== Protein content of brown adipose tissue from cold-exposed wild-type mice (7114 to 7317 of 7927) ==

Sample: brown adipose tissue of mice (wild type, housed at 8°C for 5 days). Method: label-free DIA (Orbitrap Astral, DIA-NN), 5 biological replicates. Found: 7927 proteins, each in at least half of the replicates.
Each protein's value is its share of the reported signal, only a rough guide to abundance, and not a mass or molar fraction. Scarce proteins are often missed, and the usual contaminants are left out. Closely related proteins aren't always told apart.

gene	description	abundance (ppm)
Tspan8	Tetraspanin-8	0.12
Q99KU6	Bombesin receptor-activated protein C6orf89 homolog	0.12
Pan3	PAN2-PAN3 deadenylation complex subunit Pan3	0.12
Med4	Mediator of RNA polymerase II transcription subunit 4	0.12
Ebna1bp2	Probable rRNA-processing protein EBP2	0.12
Akt3	RAC-gamma serine/threonine-protein kinase	0.12
Edrf1	Erythroid differentiation-related factor 1	0.12
Crtc2	CREB-regulated transcription coactivator 2	0.12
Crtc1	CREB-regulated transcription coactivator 1	0.12
Vrk3	Serine/threonine-protein kinase VRK3	0.12
Gmeb2	Glucocorticoid modulatory element-binding protein 2	0.12
Ggact	Gamma-glutamylaminecyclotransferase	0.12
Chst11	Carbohydrate sulfotransferase 11	0.12
Slc36a1	Proton-coupled amino acid transporter 1	0.12
Cep97	Centrosomal protein of 97 kDa	0.12
Mettl5	rRNA N(6)-adenosine-methyltransferase METTL5	0.12
Ccl6	C-C motif chemokine 6	0.12
Ctdspl2	CTD small phosphatase-like protein 2	0.12
Med12	Mediator of RNA polymerase II transcription subunit 12	0.12
Hck	Tyrosine-protein kinase HCK	0.12
Ncaph	Condensin complex subunit 2	0.12
Poll	DNA polymerase lambda	0.12
Pamr1	Inactive serine protease PAMR1	0.12
Q3U6N9	UPF0488 protein C8orf33 homolog	0.12
Zmym2	Zinc finger MYM-type protein 2	0.12
Mphosph10	U3 small nucleolar ribonucleoprotein protein MPP10	0.12
Rcor1	REST corepressor 1	0.12
Znhit2	Zinc finger HIT domain-containing protein 2	0.12
Nop53	Ribosome biogenesis protein NOP53	0.12
Cmc4	Cx9C motif-containing protein 4	0.12
Spred1	Sprouty-related, EVH1 domain-containing protein 1	0.12
Obsl1	Obscurin-like protein 1	0.12
Tsen2	tRNA-splicing endonuclease subunit Sen2	0.12
Tmem59	Transmembrane protein 59	0.12
Abraxas1	BRCA1-A complex subunit Abraxas 1	0.11
Polr2d	DNA-directed RNA polymerase II subunit RPB4	0.11
Usp38	Ubiquitin carboxyl-terminal hydrolase 38	0.11
Aven	Cell death regulator Aven	0.11
Avil	Advillin	0.11
Lnx1	E3 ubiquitin-protein ligase LNX	0.11
Znf592	Zinc finger protein 592	0.11
Nfya	Nuclear transcription factor Y subunit alpha	0.11
Etv6	Transcription factor ETV6	0.11
Timp2	Metalloproteinase inhibitor 2	0.11
Zfyve19	Abscission/NoCut checkpoint regulator	0.11
Med11	Mediator of RNA polymerase II transcription subunit 11	0.11
Fbxo33	F-box only protein 33	0.11
Spry4	Protein sprouty homolog 4	0.11
Rps6kc1	Ribosomal protein S6 kinase delta-1	0.11
Ppp1r16a	Protein phosphatase 1 regulatory subunit 16A	0.11
Nle1	Notchless protein homolog 1	0.11
Cracr2b	EF-hand calcium-binding domain-containing protein 4A	0.11
Slc35g1	Solute carrier family 35 member G1	0.11
Zmynd11	Zinc finger MYND domain-containing protein 11	0.11
Tmem62	Transmembrane protein 62	0.11
Ercc1	DNA excision repair protein ERCC-1	0.11
Phf24	PHD finger protein 24	0.11
Ednrb	Endothelin receptor type B	0.11
Tm2d3	TM2 domain-containing protein 3	0.11
Ell	RNA polymerase II elongation factor ELL	0.11
Usp32	Ubiquitin carboxyl-terminal hydrolase 32	0.11
Atf7	Cyclic AMP-dependent transcription factor ATF-7	0.11
Chst15	Carbohydrate sulfotransferase 15	0.11
Dach1	Dachshund homolog 1	0.11
Csnk1e	Casein kinase I isoform epsilon	0.11
Camkmt	Calmodulin-lysine N-methyltransferase	0.11
Depdc5	GATOR1 complex protein DEPDC5	0.11
Taf8	Transcription initiation factor TFIID subunit 8	0.11
Blzf1	Golgin-45	0.11
Noc4l	Nucleolar complex protein 4 homolog	0.11
Slc5a6	Sodium-dependent multivitamin transporter	0.11
Lancl3	LanC-like protein 3	0.11
Tcp11l2	T-complex protein 11-like protein 2	0.11
Clock	Circadian locomoter output cycles protein kaput	0.11
Tamalin	General receptor for phosphoinositides 1-associated scaffold protein	0.11
Cradd	Death domain-containing protein CRADD	0.11
Itpkc	Inositol-trisphosphate 3-kinase C	0.11
Tnks	Poly [ADP-ribose] polymerase tankyrase-1	0.11
Prrg3	Transmembrane gamma-carboxyglutamic acid protein 3	0.11
Pan2	PAN2-PAN3 deadenylation complex catalytic subunit Pan2	0.11
Wrnip1	ATPase WRNIP1	0.11
Hmgn3	High mobility group nucleosome-binding domain-containing protein 3	0.1
Ecscr	Endothelial cell-specific chemotaxis regulator	0.1
Dhx8	ATP-dependent RNA helicase DHX8	0.1
Tox4	TOX high mobility group box family member 4	0.1
Pcnt	Pericentrin	0.1
Dennd1b	DENN domain-containing protein 1B	0.1
Vps54	Vacuolar protein sorting-associated protein 54	0.1
Ginm1	Glycoprotein integral membrane protein 1	0.1
Rbm19	Probable RNA-binding protein 19	0.1
Clk3	Dual specificity protein kinase CLK3	0.1
Eln	Elastin	0.1
Bud23	18S rRNA (guanine-N(7))-methyltransferase	0.1
Tti2	TELO2-interacting protein 2	0.1
Gmeb1	Glucocorticoid modulatory element-binding protein 1	0.1
Taf7	Transcription initiation factor TFIID subunit 7	0.1
Setdb1	Histone-lysine N-methyltransferase SETDB1	0.1
Rfx1	MHC class II regulatory factor RFX1	0.1
Haus5	HAUS augmin-like complex subunit 5	0.1
Gtf2h4	General transcription factor IIH subunit 4	0.1
Nr1d1	Nuclear receptor subfamily 1 group D member 1	0.1
C1qtnf5	Complement C1q tumor necrosis factor-related protein 5	0.1
Pstk	L-seryl-tRNA(Sec) kinase	0.1
Lrp5	Low-density lipoprotein receptor-related protein 5	0.1
Gipc3	PDZ domain-containing protein GIPC3	0.1
Acbd6	Acyl-CoA-binding domain-containing protein 6	0.1
Mblac1	Metallo-beta-lactamase domain-containing protein 1	0.1
Tbp	TATA-box-binding protein	0.1
Tsr2	Pre-rRNA-processing protein TSR2 homolog	0.1
Rce1	CAAX prenyl protease 2	0.1
Dagla	Diacylglycerol lipase-alpha	0.099
Cdc26	Anaphase-promoting complex subunit CDC26	0.099
Ttf2	Transcription termination factor 2	0.098
Nostrin	Nostrin	0.098
Pear1	Platelet endothelial aggregation receptor 1	0.098
Fra10ac1	Protein FRA10AC1 homolog	0.097
Fam76a	Protein FAM76A	0.097
B4galt7	Beta-1,4-galactosyltransferase 7	0.097
Recql	ATP-dependent DNA helicase Q1	0.097
Tle4	Transducin-like enhancer protein 4	0.097
Adra1a	Alpha-1A adrenergic receptor	0.097
Ttc32	Tetratricopeptide repeat protein 32	0.097
Slc39a13	Zinc transporter ZIP13	0.096
Ahdc1	Transcription factor Gibbin	0.096
Q91WD4	UPF0415 protein C7orf25 homolog	0.096
Rrp1b	Ribosomal RNA processing protein 1 homolog B	0.095
Slc17a5	Sialin	0.095
Ppfia2	Liprin-alpha-2	0.094
Nenf	Neudesin	0.094
Rnf187	E3 ubiquitin-protein ligase RNF187	0.094
Ddx49	Probable ATP-dependent RNA helicase DDX49	0.093
Trmt10a	tRNA methyltransferase 10 homolog A	0.093
Cwf19l2	CWF19-like protein 2	0.093
Rfx5	DNA-binding protein Rfx5	0.093
Ptpn7	Tyrosine-protein phosphatase non-receptor type 7	0.093
Mtmr14	Phosphatidylinositol-3,5-bisphosphate 3-phosphatase MTMR14	0.093
Zfand3	AN1-type zinc finger protein 3	0.092
P01662	Ig kappa chain V-III region ABPC 22/PC 9245	0.092
Kdm5c	Lysine-specific demethylase 5C	0.091
Rps19bp1	Active regulator of SIRT1	0.091
Cyp4f3	Cytochrome P450 4F3	0.091
Rsrc2	Arginine/serine-rich coiled-coil protein 2	0.091
Cdk19	Cyclin-dependent kinase 19	0.09
Ostm1	Osteopetrosis-associated transmembrane protein 1	0.09
Kel	Kell blood group glycoprotein homolog	0.09
Dgcr8	Microprocessor complex subunit DGCR8	0.09
Setd2	Histone-lysine N-methyltransferase SETD2	0.089
Acvr1	Activin receptor type-1	0.089
Pstpip2	Proline-serine-threonine phosphatase-interacting protein 2	0.089
Nsmaf	Protein FAN	0.089
Camsap1	Calmodulin-regulated spectrin-associated protein 1	0.088
Adck2	Uncharacterized aarF domain-containing protein kinase 2	0.088
Lcp2	Lymphocyte cytosolic protein 2	0.088
Pigr	Polymeric immunoglobulin receptor	0.088
Pop4	Ribonuclease P protein subunit p29	0.088
Ercc5	DNA excision repair protein ERCC-5	0.087
Osgepl1	tRNA N6-adenosine threonylcarbamoyltransferase, mitochondrial	0.087
Suds3	Sin3 histone deacetylase corepressor complex component SDS3	0.087
Ulk2	Serine/threonine-protein kinase ULK2	0.087
Plat	Tissue-type plasminogen activator	0.087
Hsf1	Heat shock factor protein 1	0.087
Ids	Iduronate 2-sulfatase	0.087
Nr2f2	COUP transcription factor 2	0.086
Hbb-y	Hemoglobin subunit epsilon-Y2	0.086
Rtp3	Receptor-transporting protein 3	0.086
Ppfibp2	Liprin-beta-2	0.086
Zhx1	Zinc fingers and homeoboxes protein 1	0.086
Glcci1	Glucocorticoid-induced transcript 1 protein	0.086
Atxn1l	Ataxin-1-like	0.086
Nde1	Nuclear distribution protein nudE homolog 1	0.086
Twnk	Twinkle mtDNA helicase	0.085
Pja2	E3 ubiquitin-protein ligase Praja-2	0.085
Klhl25	Kelch-like protein 25	0.085
Cxxc1	CXXC-type zinc finger protein 1	0.085
Erbb2	Receptor tyrosine-protein kinase erbB-2	0.085
Maf1	Repressor of RNA polymerase III transcription MAF1 homolog	0.085
Rnpepl1	Aminopeptidase RNPEPL1	0.085
Fhip2b	FHF complex subunit HOOK-interacting protein 2B	0.085
Pomt1	Protein O-mannosyl-transferase 1	0.084
Wtap	Pre-mRNA-splicing regulator WTAP	0.084
Ssc5d	Soluble scavenger receptor cysteine-rich domain-containing protein SSC5D	0.084
Tdp1	Tyrosyl-DNA phosphodiesterase 1	0.084
Daxx	Death domain-associated protein 6	0.084
Med27	Mediator of RNA polymerase II transcription subunit 27	0.084
Ptprk	Receptor-type tyrosine-protein phosphatase kappa	0.084
Ehmt2	Histone-lysine N-methyltransferase EHMT2	0.084
Pcbp4	Poly(rC)-binding protein 4	0.084
Rnaseh2a	Ribonuclease H2 subunit A	0.083
Lurap1	Leucine rich adaptor protein 1	0.083
Nktr	NK-tumor recognition protein	0.083
Spring1	SREBP regulating gene protein	0.082
Gch1	GTP cyclohydrolase 1	0.082
Elf2	ETS-related transcription factor Elf-2	0.082
Uxs1	UDP-glucuronic acid decarboxylase 1	0.081
Taf1	Transcription initiation factor TFIID subunit 1	0.081
Sox18	Transcription factor SOX-18	0.081
Med30	Mediator of RNA polymerase II transcription subunit 30	0.081
Ext1	Exostosin-1	0.081
Neil1	Endonuclease 8-like 1	0.08
Itgb1bp1	Integrin beta-1-binding protein 1	0.08
Nbr1	Next to BRCA1 gene 1 protein	0.08
Mterf3	Transcription termination factor 3, mitochondrial	0.08
Nt5c1a	Cytosolic 5'-nucleotidase 1A	0.08
Nop14	Nucleolar protein 14	0.08